Protein content of Neurospora crassa mycelium grown on Vogel's minimal medium (rows 1–444 of 3555)

Mycelium of the filamentous fungus Neurospora crassa was grown on Vogel's minimal salts with sucrose, freeze-dried and extracted whole in hot SDS for label-free proteomics. The material pools a wild-type strain and a deletion mutant lacking ccg-8, a clock-controlled transcription factor that supports tolerance to azole antifungals and cell surface stress. Protein levels are estimated from spectral counts.

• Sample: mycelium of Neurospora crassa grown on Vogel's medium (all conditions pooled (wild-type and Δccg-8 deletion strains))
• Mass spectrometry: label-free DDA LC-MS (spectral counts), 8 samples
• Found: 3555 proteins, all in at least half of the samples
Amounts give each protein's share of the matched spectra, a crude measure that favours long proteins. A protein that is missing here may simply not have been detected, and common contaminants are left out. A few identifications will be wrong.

• tef-1 – Elongation factor 1-alpha — 6700 ppm
• cel-2 – Fatty acid synthase beta subunit dehydratase — 4900 ppm
• NCU08535 – Acetyl-CoA carboxylase — 4800 ppm
• emp-7 – Enolase — 4300 ppm
• cot-3 – Elongation factor 2 — 3700 ppm
• cel-1 – Fatty acid synthase subunit alpha — 3600 ppm
• met-8 – 5-methyltetrahydropteroyltriglutamate--homocysteine S-methyltransferase — 3500 ppm
• NCU07922 – Elongation factor 3 — 3500 ppm
• hsp80 – Heat shock protein 80 — 3100 ppm
• pyr-3 – Multifunctional protein pyr-3 — 2800 ppm
• suc – Pyruvate carboxylase — 2700 ppm
• gdh – NADP-specific glutamate dehydrogenase — 2600 ppm
• ace-8 – Pyruvate kinase — 2500 ppm
• en(am)-2 – glutamate synthase (NADH) — 2500 ppm
• ppm-2 – 6-phosphogluconate dehydrogenase, decarboxylating — 2500 ppm
• B14D6.310 – Probable ATP-citrate synthase subunit 1 — 2500 ppm
• NCU01328 – Transketolase — 2300 ppm
• pgk-1 – Phosphoglycerate kinase — 2300 ppm
• gpd-1 – Glyceraldehyde-3-phosphate dehydrogenase — 2200 ppm
• hsps-1 – Heat shock 70 kDa protein — 2200 ppm
• NCU00018 – Cell division control protein Cdc48 — 2200 ppm
• leu-6 – Leucine--tRNA ligase, cytoplasmic — 2200 ppm
• cys-4 – Sulfite reductase beta subunit — 2100 ppm
• atp-1 – ATP synthase subunit alpha, mitochondrial — 2100 ppm
• fox-2 – Peroxisomal hydratase-dehydrogenase-epimerase — 2000 ppm
• katG – Catalase-peroxidase — 2000 ppm
• mig-6 – Zinc-containing alcohol dehydrogenase — 2000 ppm
• eif3a – Eukaryotic translation initiation factor 3 subunit A — 2000 ppm
• hsp70-2 – non-chaperonin molecular chaperone ATPase — 2000 ppm
• fba – Fructose-bisphosphate aldolase — 2000 ppm
• NCU00743 – Glycogen debranching enzyme — 2000 ppm
• NCU03897 – RNA binding effector protein Scp160 — 2000 ppm
• NCU09228 – Aminopeptidase — 2000 ppm
• NCU02797 – UTP--glucose-1-phosphate uridylyltransferase — 1900 ppm
• NCU05803 – Translational activator — 1900 ppm
• hsp70-5 – Hsp70-like protein — 1900 ppm
• hsp88 – Heat shock protein hsp88 — 1900 ppm
• NCU02136 – Transaldolase — 1900 ppm
• grp78 – Endoplasmic reticulum chaperone BiP — 1900 ppm
• arg-3 – Carbamoyl phosphate synthase arginine-specific large chain, mitochondrial — 1800 ppm
• for – Serine hydroxymethyltransferase, cytosolic — 1800 ppm
• cys-18 – Adenosylhomocysteinase — 1800 ppm
• ALA1 – Alanine--tRNA ligase — 1700 ppm
• NCU03575 – isoleucine--tRNA ligase — 1700 ppm
• NCU03757 – 60S ribosomal protein L4-A — 1700 ppm
• NCU06047 – 40S ribosomal protein S2 — 1700 ppm
• NCU02510 – Clathrin heavy chain — 1700 ppm
• NCU02134 – Probable endonuclease LCL3 — 1700 ppm
• rps1 – Small ribosomal subunit protein eS1 — 1700 ppm
• atp-2 – ATP synthase subunit beta, mitochondrial — 1700 ppm
• pgi-1 – Glucose-6-phosphate isomerase — 1700 ppm
• pma-1 – Plasma membrane ATPase — 1700 ppm
• NCU06110 – Thiamine thiazole synthase — 1700 ppm
• tca-7 – 2-oxoglutarate dehydrogenase, mitochondrial — 1600 ppm
• NCU05304 – Nuclear segregation protein — 1600 ppm
• B11B22.010 – E3 ubiquitin-protein ligase TOM1-like — 1600 ppm
• gfa1 – glutamine--fructose-6-phosphate transaminase (isomerizing) — 1600 ppm
• NCU02407 – Dihydrolipoyl dehydrogenase — 1600 ppm
• NCU07868 – MIF4G domain-containing protein — 1600 ppm
• act – Actin — 1600 ppm
• tca-3 – Aconitate hydratase, mitochondrial — 1600 ppm
• acu-5 – Acetyl-coenzyme A synthetase — 1600 ppm
• NCU10066 – Coatomer subunit alpha — 1500 ppm
• hsp60 – Heat shock protein 60 — 1500 ppm
• tca-5 – Isocitrate dehydrogenase — 1500 ppm
• NCU07027 – Alpha-1,4 glucan phosphorylase — 1500 ppm
• emp-6 – phosphoglycerate mutase (2,3-diphosphoglycerate-independent) — 1500 ppm
• ad-5 – Bifunctional purine biosynthesis protein — 1500 ppm
• crp-10 – 40S ribosomal protein S3 — 1500 ppm
• rpl-3 – Large ribosomal subunit protein uL3 — 1500 ppm
• cpc-2 – Small ribosomal subunit protein RACK1 — 1500 ppm
• NCU02181 – 40S ribosomal protein S4 — 1500 ppm
• gul-1 – Cell wall biogenesis protein phosphatase Ssd1 — 1500 ppm
• acu-9 – Malate synthase, glyoxysomal — 1500 ppm
• NCU04569 – 5-oxoprolinase — 1500 ppm
• eth-1 – S-adenosylmethionine synthase — 1500 ppm
• NCU05429 – 1,4-alpha-glucan-branching enzyme — 1500 ppm
• tca-12 – Succinate dehydrogenase [ubiquinone] flavoprotein subunit, mitochondrial — 1500 ppm
• aro-1 – Pentafunctional AROM polypeptide — 1400 ppm
• ubi::crp-6 – Ubiquitin-ribosomal protein eS31 fusion protein — 1400 ppm
• nip-1 – Eukaryotic translation initiation factor 3 subunit C — 1400 ppm
• NCU08195 – arginine--tRNA ligase — 1400 ppm
• cyt-20 – Valine--tRNA ligase, mitochondrial — 1400 ppm
• NCU05288 – Rab GDP dissociation inhibitor — 1400 ppm
• NCU09111 – Glucose-6-phosphate 1-dehydrogenase — 1400 ppm
• NCU08411 – Aspartate aminotransferase — 1400 ppm
• emp-3 – ATP-dependent 6-phosphofructokinase — 1400 ppm
• rpl-5 – Large ribosomal subunit protein uL18 — 1400 ppm
• NCU10058 – phosphoglucomutase (alpha-D-glucose-1,6-bisphosphate-dependent) — 1400 ppm
• NCU01768 – Mannosyl-oligosaccharide glucosidase — 1400 ppm
• prt-1 – Eukaryotic translation initiation factor 3 subunit B — 1400 ppm
• NCU03826 – Elongation factor 1-gamma — 1400 ppm
• hex-1 – Woronin body major protein — 1400 ppm
• cit-1 – Citrate synthase, mitochondrial — 1400 ppm
• ilv-2 – Ketol-acid reductoisomerase, mitochondrial — 1400 ppm
• lys-3 – Alpha-aminoadipate reductase — 1400 ppm
• tif-1 – ATP-dependent RNA helicase eIF4A — 1300 ppm
• NCU08875 – Cullin binding protein CanA — 1300 ppm
• vma-1 – V-type proton ATPase catalytic subunit A — 1300 ppm
• NCU02580 – Fumarate reductase Osm1 — 1300 ppm
• cat-3 – Catalase-3 — 1300 ppm
• NCU08920 – ATP-binding cassette sub-family F member 2 — 1300 ppm
• NCU00405 – glycine--tRNA ligase — 1300 ppm
• NCU05270 – Eukaryotic translation initiation factor 5B — 1300 ppm
• clu1 – Clustered mitochondria protein homolog — 1300 ppm
• NCU08002 – Carnitine acetyl transferase — 1300 ppm
• nop-58 – Nucleolar protein 58 — 1300 ppm
• NCU02207 – CCT-beta — 1300 ppm
• tca-15 – Malate dehydrogenase — 1300 ppm
• arg-6 – Protein arg-6, mitochondrial — 1300 ppm
• nmt-1 – 4-amino-5-hydroxymethyl-2-methylpyrimidine phosphate synthase — 1300 ppm
• NCU06783 – ATP citrate synthase — 1200 ppm
• NCU08894 – glutamate--tRNA ligase — 1200 ppm
• NCU05041 – Trehalose-phosphatase — 1200 ppm
• pdx-1 – Probable pyridoxal 5'-phosphate synthase subunit pdx-1 — 1200 ppm
• NCU03877 – C-1-tetrahydrofolate synthase — 1200 ppm
• tub-2 – Tubulin beta chain — 1200 ppm
• NCU04410 – tRNA ligase — 1200 ppm
• B7H23.070 – Mitochondrial outer membrane protein porin — 1200 ppm
• his-3 – Histidine biosynthesis trifunctional protein — 1200 ppm
• NCU09485 – Chaperone dnaK — 1200 ppm
• egt-1 – Ergothioneine biosynthesis protein 1 — 1200 ppm
• NCU04779 – 60S ribosomal protein L8 — 1200 ppm
• nfh-2 – 14-3-3 family protein 7 — 1200 ppm
• hsp98 – Heat shock protein hsp98 — 1200 ppm
• NCU04380 – Acyl-CoA synthetase — 1200 ppm
• NCU04404 – Coatomer subunit beta — 1200 ppm
• NCU00865 – Oxalate decarboxylase oxdC — 1200 ppm
• arg-10 – Arginosuccinase — 1200 ppm
• arg-1 – argininosuccinate synthase — 1200 ppm
• pep – Mitochondrial-processing peptidase subunit beta — 1100 ppm
• leu-2 – 3-isopropylmalate dehydratase — 1100 ppm
• NCU01992 – Coatomer subunit gamma — 1100 ppm
• NCU02044 – Obg-like ATPase 1 — 1100 ppm
• mrp-3 – Dihydrolipoyllysine-residue acetyltransferase component of pyruvate dehydrogenase complex, mitochondrial — 1100 ppm
• NCU04370 – E1 ubiquitin-activating enzyme — 1100 ppm
• NCU03415 – Aldehyde dehydrogenase — 1100 ppm
• NCU04449 – proline--tRNA ligase — 1100 ppm
• NCU01824 – UDP-galactopyranose mutase — 1100 ppm
• tom70 – Mitochondrial import receptor subunit tom70 — 1100 ppm
• drh-9 – ATP-dependent RNA helicase ded1 — 1100 ppm
• rkr-1 – E3 ubiquitin-protein ligase listerin — 1100 ppm
• acu-3 – Isocitrate lyase — 1100 ppm
• NCU06457 – asparagine--tRNA ligase — 1100 ppm
• NCU00627 – DUF8035 domain-containing protein — 1100 ppm
• NCU07936 – NMDA receptor-regulated protein 1 — 1100 ppm
• pabp-1 – Polyadenylate-binding protein, cytoplasmic and nuclear — 1100 ppm
• nuo78 – NADH-ubiquinone oxidoreductase 78 kDa subunit, mitochondrial — 1100 ppm
• NCU02744 – 60S ribosomal protein L9 — 1100 ppm
• NCU01843 – T-complex protein 1 subunit gamma — 1100 ppm
• rpn-2 – 26S proteasome regulatory subunit RPN2 — 1100 ppm
• NCU08685 – phosphoribosylformylglycinamidine synthase — 1100 ppm
• gsy-1 – Glycogen [starch] synthase — 1100 ppm
• NCU00680 – 2-methylcitrate dehydratase — 1100 ppm
• NCU09861 – Ser/Thr protein phosphatase, variant — 1100 ppm
• NCU00575 – Glucokinase — 1100 ppm
• NCU00884 – NAD dependent epimerase/dehydratase — 1100 ppm
• leu-4 – 2-isopropylmalate synthase — 1100 ppm
• crp-74 – Large ribosomal subunit protein uL1 — 1000 ppm
• ipp-1 – Inorganic pyrophosphatase — 1000 ppm
• NCU09223 – Protein disulfide-isomerase — 1000 ppm
• NCU00422 – Curved DNA-binding protein — 1000 ppm
• NCU06432 – 40S ribosomal protein S12 — 1000 ppm
• NCU01443 – serine--tRNA ligase — 1000 ppm
• NCU01424 – DUF636 domain-containing protein — 1000 ppm
• NCU00225 – Hyaluronan/mRNA-binding protein domain-containing protein — 1000 ppm
• NCU04579 – dihydroxy-acid dehydratase — 1000 ppm
• NCU00915 – aspartate--tRNA ligase — 1000 ppm
• vma-2 – V-type proton ATPase subunit B — 1000 ppm
• nuo-51 – NADH-ubiquinone oxidoreductase 51 kDa subunit, mitochondrial — 1000 ppm
• NCU05804 – Ribosomal protein L19 — 1000 ppm
• tba-1 – Tubulin alpha-A chain — 1000 ppm
• lys-5 – Homocitrate synthase, variant 2 — 1000 ppm
• NCU07926 – glutamine--tRNA ligase — 1000 ppm
• NCU06678 – 5'-3' exoribonuclease 1 — 1000 ppm
• NCU09700 – T-complex protein 1 subunit eta — 990 ppm
• cys-11 – Sulfate adenylyltransferase — 990 ppm
• NCU07735 – Grp1p — 990 ppm
• ccp-1 – Cytochrome c peroxidase, mitochondrial — 990 ppm
• trp-5 – tryptophan--tRNA ligase — 980 ppm
• un-25 – 60S ribosomal protein L13 — 980 ppm
• rpn-1 – 26S proteasome regulatory subunit rpn-1 — 980 ppm
• ace-2 – Pyruvate dehydrogenase E1 component subunit alpha — 980 ppm
• NCU05828 – Amidohydrolase-related domain-containing protein — 970 ppm
• gua-3 – GMP synthase [glutamine-hydrolyzing] — 970 ppm
• sec31 – Protein transport protein sec31 — 970 ppm
• naf-1 – Nucleosome assembly protein — 970 ppm
• NCU02810 – protein-synthesizing GTPase — 960 ppm
• NCU09041 – L-xylulose reductase — 960 ppm
• NCU00177 – Phosphoribosylformylglycinamidine cyclo-ligase — 960 ppm
• NCU00714 – Heat shock protein STI1 — 960 ppm
• NCU01820 – Exportin-1 — 960 ppm
• NCU09076 – ATP-dependent RNA helicase SUB2 — 950 ppm
• NCU02319 – Aminopeptidase — 950 ppm
• NCU04020 – Lysine--tRNA ligase — 950 ppm
• NCU05454 – glycerol-3-phosphate dehydrogenase — 950 ppm
• pyr-7 – CTP synthase — 950 ppm
• NCU06943 – Nucleolar protein 56 — 950 ppm
• pyr-4 – Orotidine 5'-phosphate decarboxylase — 940 ppm
• NCU04790 – Eukaryotic peptide chain release factor GTP-binding subunit — 940 ppm
• NCU05301 – Methyltransferase — 940 ppm
• NCU05095 – phenylalanine--tRNA ligase — 930 ppm
• NCU07826 – 40S ribosomal protein S19 — 930 ppm
• NCU02263 – Sec14 cytosolic factor — 930 ppm
• NCU00413 – 60S ribosomal protein L2 — 930 ppm
• NCU05642 – cysteine--tRNA ligase — 930 ppm
• NCU08502 – 40S ribosomal protein S6 — 920 ppm
• NCU08888 – phenylalanine--tRNA ligase — 920 ppm
• inl – inositol-3-phosphate synthase — 920 ppm
• NCU04303 – asparagine synthase (glutamine-hydrolyzing) — 910 ppm
• NCU00634 – Ribosomal protein L14 — 910 ppm
• NCU00829 – ferric-chelate reductase (NADPH) — 910 ppm
• rpl-7 – Large ribosomal subunit protein uL30 — 910 ppm
• vps10 – Vacuolar protein sorting/targeting protein 10 — 910 ppm
• rpt-3 – 26S protease regulatory subunit 6B — 910 ppm
• eat-2 – Cytoskeleton assembly control protein Sla2 — 900 ppm
• rps-5 – Small ribosomal subunit protein uS7 — 900 ppm
• spe-3 – Spermidine synthase — 900 ppm
• NCU09648 – Aldehyde dehydrogenase — 900 ppm
• tif-51 – Eukaryotic translation initiation factor 5A — 900 ppm
• sey1 – Protein sey1 — 890 ppm
• gcy-3 – Aldose reductase — 890 ppm
• ro-1 – Dynein heavy chain, cytoplasmic — 890 ppm
• NCU08998 – 4-aminobutyrate aminotransferase — 880 ppm
• ndk-1 – Nucleoside diphosphate kinase — 880 ppm
• tca-6 – isocitrate dehydrogenase (NAD(+)) — 880 ppm
• NCU03797 – ubiquitinyl hydrolase 1 — 880 ppm
• NCU06652 – S-(hydroxymethyl)glutathione dehydrogenase — 880 ppm
• rps-14 – Small ribosomal subunit protein uS11 — 880 ppm
• tpi-1 – Triosephosphate isomerase — 880 ppm
• NCU07982 – Acetolactate synthase — 870 ppm
• rpn-5 – 26S proteasome non-ATPase regulatory subunit 12 — 870 ppm
• NCU03387 – Vesicular-fusion protein SEC18 — 870 ppm
• un-16 – 40S ribosomal protein S9 — 870 ppm
• NCU04104 – Chromosome segregation protein Cse1 — 870 ppm
• NCU03980 – T-complex protein 1 subunit epsilon — 870 ppm
• fkr-2 – FK506-binding protein 1A — 870 ppm
• nfh-1 – DNA damage checkpoint protein rad24 — 870 ppm
• NCU09537 – Rho-GTPase-activating protein 8 — 870 ppm
• NCU04448 – T-complex protein 1 subunit alpha — 870 ppm
• NCU00935 – PH domain-containing protein — 870 ppm
• NCU07153 – Glutamate carboxypeptidase — 860 ppm
• NCU02438 – dihydrolipoyllysine-residue succinyltransferase — 860 ppm
• NCU03061 – Translation initiation factor RLI1 — 860 ppm
• NCU03591 – ATP-dependent bile acid permease — 860 ppm
• NCU03194 – Phosphoribosylaminoimidazole carboxylase — 850 ppm
• NCU02571 – acetyl-CoA C-acetyltransferase — 850 ppm
• NCU02109 – UDP-N-acetylglucosamine diphosphorylase — 850 ppm
• NCU03125 – NIMA-interacting protein TinC — 850 ppm
• NCU09265 – Calreticulin — 850 ppm
• NCU06226 – 60S ribosomal protein L25 — 850 ppm
• NCU07567 – CCT-theta — 840 ppm
• NCU03748 – Saccharopine dehydrogenase — 840 ppm
• NCU05391 – Uncharacterized protein — 830 ppm
• gtt-1 – Glycylpeptide N-tetradecanoyltransferase — 830 ppm
• NCU00457 – Translation initiation factor 4B — 830 ppm
• acd-2 – Acyl-CoA dehydrogenase — 830 ppm
• ncd-2 – Nitronate monooxygenase — 830 ppm
• cym-1 – Presequence protease, mitochondrial — 830 ppm
• NCU04796 – acetyl-CoA C-acyltransferase — 830 ppm
• NCU00792 – Branched-chain-amino-acid aminotransferase — 820 ppm
• treB – Cytosolic neutral trehalase — 820 ppm
• mic60 – MICOS complex subunit mic60 — 820 ppm
• hom-1 – aspartate-semialdehyde dehydrogenase — 820 ppm
• NCU01440 – Myosin-2 — 820 ppm
• NCU08434 – 5-methyltetrahydropteroyltriglutamate-homocysteine methyltransferase — 820 ppm
• sod-2 – Superoxide dismutase [Mn], mitochondrial — 820 ppm
• ucr-1 – Cytochrome b-c1 complex subunit 2, mitochondrial — 820 ppm
• NCU02839 – T-complex protein 1 subunit delta — 820 ppm
• tca-4 – isocitrate dehydrogenase (NAD(+)) — 810 ppm
• NCU05620 – Proteasome activator subunit 4 — 810 ppm
• rhd – Mitochondrial peroxiredoxin PRX1 — 810 ppm
• NCU08389 – 60S ribosomal protein L20 — 810 ppm
• NCU06914 – histidine--tRNA ligase — 810 ppm
• NCU08297 – Cell division control protein 3 — 810 ppm
• leu-1 – 3-isopropylmalate dehydrogenase — 800 ppm
• mcr-1 – NADH-cytochrome b5 reductase 2 — 800 ppm
• fim – Fimbrin — 800 ppm
• NCU07182 – 40S ribosomal protein S24 — 800 ppm
• cys-2 – Assimilatory sulfite reductase — 800 ppm
• NCU02887 – Voltage-gated potassium channel beta-2 subunit — 790 ppm
• erp38 – Protein disulfide-isomerase erp38 — 790 ppm
• NCU05120 – DNA-directed RNA polymerase subunit beta — 790 ppm
• NCU06441 – D-lactate dehydrogenase 2 — 790 ppm
• acd-1 – Acyl-CoA dehydrogenase — 780 ppm
• NCU07451 – methionine--tRNA ligase — 770 ppm
• NCU03102 – 40S ribosomal protein S11 — 770 ppm
• NCU00122 – aspartyl aminopeptidase — 770 ppm
• NCU08977 – Long-chain-alcohol oxidase — 770 ppm
• sec24 – Protein transport protein sec24 — 770 ppm
• prk-1 – Protein kinase gsk3 — 770 ppm
• adk-1 – Adenylate kinase — 770 ppm
• NCU06307 – Multisynthetase complex auxiliary component p43 — 770 ppm
• tba-2 – Tubulin alpha-B chain — 770 ppm
• p0 – Large ribosomal subunit protein uL10 — 760 ppm
• camk-1 – Ca/CaM-dependent kinase-1 — 760 ppm
• NCU07319 – Coatomer subunit beta' — 760 ppm
• NCU03358 – Ketoreductase — 760 ppm
• cyt-19 – ATP-dependent RNA helicase cyt-19, mitochondrial — 760 ppm
• cat-1 – Catalase-1 — 760 ppm
• NCU06342 – Phospholipase — 760 ppm
• NCU04511 – Bud site selection protein 7 — 750 ppm
• NCU02701 – Dipeptidyl peptidase 3 — 750 ppm
• kin – Kinesin heavy chain — 750 ppm
• NCU00971 – Ribosomal protein S12 — 750 ppm
• NCU00414 – adenosine kinase — 750 ppm
• NCU01439 – phosphoglycerate dehydrogenase — 750 ppm
• rpt-1 – 26S protease regulatory subunit 7 — 750 ppm
• sec23-1 – Protein transport protein sec23 — 750 ppm
• pep-4 – Vacuolar protease A — 750 ppm
• csr-1 – Peptidyl-prolyl cis-trans isomerase, mitochondrial — 750 ppm
• NCU05488 – RNA-binding protein Vip1 — 750 ppm
• crp-46 – Large ribosomal subunit protein uL13 — 740 ppm
• NCU01654 – Long-chain-fatty-acid-CoA ligase 1 — 740 ppm
• aro-6 – Phospho-2-dehydro-3-deoxyheptonate aldolase — 740 ppm
• NCU02357 – Importin subunit beta-3 — 730 ppm
• NCU02972 – Uncharacterized protein — 730 ppm
• NCU03565 – Ribosomal protein L26 — 730 ppm
• ctc-2 – FACT complex subunit ctc-2 — 730 ppm
• NCU01747 – Glycerophosphocholine phosphodiesterase Gde1 — 730 ppm
• map-1 – Matrix AAA protease MAP-1 — 720 ppm
• NCU07458 – Phosphoacetylglucosamine mutase — 720 ppm
• drh-1 – ATP-dependent RNA helicase dbp2 — 720 ppm
• NCU03944 – WD repeat containing protein 2 — 720 ppm
• NCU03076 – Multifunctional fusion protein — 720 ppm
• NCU06279 – Eukaryotic translation initiation factor 3 subunit L — 720 ppm
• NCU04415 – Stress response protein ish1 — 720 ppm, seen in 7 of 8
• emp-1 – Phosphotransferase — 720 ppm
• NCU08418 – tripeptidyl-peptidase II — 710 ppm
• NCU01939 – Nonsense-mediated mRNA decay protein — 710 ppm
• tca-14 – fumarate hydratase — 710 ppm
• NCU08216 – Cystathionine beta-synthase — 710 ppm
• NCU00475 – 40S ribosomal protein S18 — 710 ppm
• NCU11027 – Presequence protease, mitochondrial — 710 ppm
• NCU05777 – Ubiquitin carboxyl-terminal hydrolase — 710 ppm
• ad-4 – Adenylosuccinate lyase — 710 ppm
• hH4-1 – Histone H4 — 710 ppm
• gh31-2 – alpha-glucosidase — 710 ppm
• rpt-4 – Proteasome 26S subunit — 710 ppm
• cpyA – Carboxypeptidase Y homolog A — 710 ppm
• his-2 – ATP phosphoribosyltransferase — 710 ppm
• NCU06265 – Uncharacterized protein — 700 ppm, seen in 6 of 8
• NCU04100 – Vacuolar sorting protein 1 — 700 ppm
• crn – Coronin — 700 ppm
• NCU03737 – Elongation factor Tu — 700 ppm
• nde-2 – NADH:ubiquinone reductase (non-electrogenic) — 700 ppm
• NCU10051 – nitric oxide dioxygenase — 700 ppm
• NCU09709 – T-complex protein 1 subunit zeta — 690 ppm
• NCU03009 – Zuotin — 690 ppm
• int-6 – Eukaryotic translation initiation factor 3 subunit E — 690 ppm
• rps-0 – Small ribosomal subunit protein uS11 — 690 ppm
• NCU08964 – 60S ribosomal protein L10 — 690 ppm
• NCU04192 – Vacuolar aspartyl aminopeptidase Lap4 — 690 ppm
• NCU05363 – 26S protease regulatory subunit 8 — 690 ppm
• ehd3 – Small ribosomal subunit protein mS47 — 690 ppm
• gtr-1 – Glutathione reductase — 690 ppm
• lys-7 – Homoisocitrate dehydrogenase — 690 ppm
• NCU01249 – Importin subunit alpha — 690 ppm
• NCU07465 – Mitochondrial phosphate carrier protein 2 — 690 ppm
• tca-16 – Malate dehydrogenase — 690 ppm
• his-6 – Imidazole glycerol phosphate synthase hisHF — 690 ppm
• NCU00493 – Coatomer subunit delta — 680 ppm
• nop-1 – rRNA 2'-O-methyltransferase fibrillarin — 680 ppm
• NCU06578 – KapG protein — 680 ppm
• NCU08957 – DUF3824 domain-containing protein — 680 ppm
• gdh-1 – NAD-specific glutamate dehydrogenase — 670 ppm
• NCU11129 – Carboxypeptidase s — 670 ppm
• NCU08267 – Activating signal cointegrator 1 complex subunit 3 — 670 ppm
• NCU09646 – acetyl-CoA C-acyltransferase — 670 ppm
• trp-3 – Tryptophan synthase — 670 ppm
• NCU08882 – NAD binding Rossmann fold oxidoreductase — 670 ppm
• tca-9 – Succinate--CoA ligase [ADP-forming] subunit beta, mitochondrial — 660 ppm
• gcy-1 – Gld1 — 660 ppm
• pim1 – Lon protease homolog, mitochondrial — 660 ppm
• NCU03370 – CAP20-virulence factor — 660 ppm
• NCU05606 – Glucosidase 2 subunit beta — 660 ppm
• ppm-3 – Ribose-5-phosphate isomerase — 660 ppm
• NCU01290 – H/ACA ribonucleoprotein complex subunit CBF5 — 660 ppm
• NCU09808 – Dynamin-1 — 660 ppm
• NCU07240 – Aflatoxin B1 aldehyde reductase member 2 — 660 ppm
• cul-1 – Cullin 1 — 660 ppm
• NCU06743 – Plectin/eS10 N-terminal domain-containing protein — 660 ppm
• ser-7 – phosphoserine transaminase — 660 ppm
• aro-8 – Phospho-2-dehydro-3-deoxyheptonate aldolase — 660 ppm
• crp-15 – Small ribosomal subunit protein eS7 — 660 ppm
• nit-6 – Nitrite reductase [NAD(P)H] — 650 ppm
• ara-1 – Leucine aminopeptidase 2 — 650 ppm
• NCU03795 – Cell division control protein 12 — 650 ppm
• NCU02481 – methylisocitrate lyase — 650 ppm
• B9K17.150 – Arginine biosynthesis bifunctional protein ArgJ, mitochondrial — 650 ppm
• NCU07414 – DnaJ family protein — 650 ppm
• ota – Ornithine aminotransferase — 650 ppm
• erg-4 – Sterol 24-C-methyltransferase erg-4 — 650 ppm
• NCU09903 – Elongation factor 3 — 650 ppm
• NCU04342 – CENP-V/GFA domain-containing protein — 650 ppm
• NCU07546 – Multidrug resistance protein MDR — 640 ppm
• NCU03290 – Dipeptidyl-peptidase V — 640 ppm
• NCU05850 – Rubredoxin-NAD(+) reductase — 640 ppm
• arg-8 – Acetylornithine aminotransferase, mitochondrial — 640 ppm
• tca-8 – Succinate--CoA ligase [ADP-forming] subunit alpha, mitochondrial — 640 ppm
• NCU02685 – Pre-mRNA splicing helicase — 640 ppm
• NCU03935 – Homoserine dehydrogenase — 640 ppm
• egt-2 – Hercynylcysteine sulfoxide lyase — 640 ppm
• NCU07690 – Methylenetetrahydrofolate reductase 1 — 640 ppm
• rpl-28 – Large ribosomal subunit protein uL15 — 640 ppm
• NCU04463 – Non-repetitive nucleoporin — 630 ppm
• NCU00673 – Serine protease p2 — 630 ppm
• NCU00732 – Trichothecene C-15 hydroxylase — 630 ppm, seen in 7 of 8
• rpt-5 – Regulatory particle, ATPase-like-5 protein — 630 ppm
• scp – Extracellular serine carboxypeptidase — 630 ppm
• myo-1 – Myosin-1 — 630 ppm
• NCU02124 – Dienelactone hydrolase, variant — 630 ppm
• spt-6 – Transcription elongation factor spt-6 — 630 ppm
• hel-2 – RuvB-like helicase 2 — 630 ppm
• NCU08358 – Uncharacterized protein — 630 ppm
• NCU01241 – Mitochondrial carrier protein — 620 ppm
• NCU03922 – Hydroxymethylglutaryl-CoA synthase — 620 ppm
• NCU10020 – Methionine synthase — 620 ppm
• NCU02541 – Dolichyl-diphosphooligosaccharide--protein glycosyltransferase subunit 1 — 620 ppm
• NCU09693 – Uncharacterized protein — 620 ppm
• ilv-6 – Branched-chain-amino-acid aminotransferase — 620 ppm
• NCU02813 – Eukaryotic translation initiation factor 3 subunit M — 620 ppm
• NCU00692 – Chaperone dnaK — 620 ppm
• gla-1 – Glucoamylase — 610 ppm
• ad-3A – Phosphoribosylaminoimidazole-succinocarboxamide synthase — 610 ppm
• dak-1 – Dihydroxyacetone kinase 1 — 610 ppm
• lap1 – Leucine aminopeptidase 1 — 610 ppm
• crf4-3 – PWWP domain-containing protein — 610 ppm
• NCU09789 – Adenylosuccinate synthetase — 610 ppm
• NCU00904 – D-lactate dehydrogenase — 600 ppm
• nuo40 – NADH-ubiquinone oxidoreductase 40 kDa subunit, mitochondrial — 600 ppm
• NCU06945 – NmrA-like domain-containing protein — 600 ppm
• NCU10073 – Actin binding protein — 600 ppm
• NCU03425 – threonine synthase — 600 ppm
• NCU06417 – Uracil-5-carboxylate decarboxylase — 600 ppm
• ura-5 – Orotate phosphoribosyltransferase — 600 ppm
• crf4-1 – Chromatin remodelling complex ATPase chain ISW1 — 600 ppm
• NCU01821 – Alanine-glyoxylate aminotransferase — 600 ppm
• NCU03561 – Mitochondrial carrier protein — 600 ppm
• NCU05650 – Karyopherin Kap123 — 600 ppm
• NCU03749 – hydroxyacylglutathione hydrolase — 600 ppm
• hog-1 – Mitogen-activated protein kinase hog-1 — 600 ppm
• NCU03117 – Inosine-5'-monophosphate dehydrogenase — 590 ppm
• NCU06344 – Disulfide isomerase — 590 ppm

Translation elongation factors, glycolytic enzymes and chaperones rank near the top, as do fatty acid synthase subunits and acetyl-CoA carboxylase, which reflects active lipid synthesis in growing hyphae. Amino acid biosynthesis enzymes such as methionine synthase (met-8), NADP-glutamate dehydrogenase, glutamate synthase and arginine-specific carbamoyl phosphate synthase are prominent, as expected for a fungus making all its amino acids on minimal medium. Wild-type and mutant mycelium are combined here, so levels that differ between the strains are averaged.